EFHC2 – EF-hand domain-containing family member C2, Homo sapiens

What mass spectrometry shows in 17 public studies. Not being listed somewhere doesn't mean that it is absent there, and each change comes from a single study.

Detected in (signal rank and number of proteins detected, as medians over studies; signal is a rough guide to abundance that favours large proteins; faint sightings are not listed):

  sperm: no. 330 of 3300 (8 studies, middle half 230 to 380)
  nasal epithelium ALI culture: no. 840 of 4300 (1 study)
  nasal epithelium ALI culture (Homo sapiens with Severe acute respiratory syndrome coronavirus 2): no. 880 of 4300 (1 study)
  small airway: no. 700 of 2600 (1 study)
  bronchoalveolar lavage fluid: no. 930 of 4600 (1 study)
  honeycomb cyst airway: no. 910 of 3500 (1 study)
  air-liquid interface bronchial epithelial cultures (Homo sapiens with Rhinovirus C): no. 840 of 1900 (1 study)
  ovarian tumor: no. 1500 of 6400 (1 study)
  lung airway cells: no. 940 of 1500 (1 study)
  bronchial epithelial cells: no. 2100 of 3700 (1 study)

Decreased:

  early-stage non-small cell lung cancer tumours | large cell carcinoma vs adenocarcinoma | 1.8x (n=22)

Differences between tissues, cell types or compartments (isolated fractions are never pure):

  laser-microdissected epithelial cells from human fallopian tube lesions and high-grade serous carcinoma | FOXJ1-positive vs FOXJ1-negative epithelium | 2.8x higher (n=25)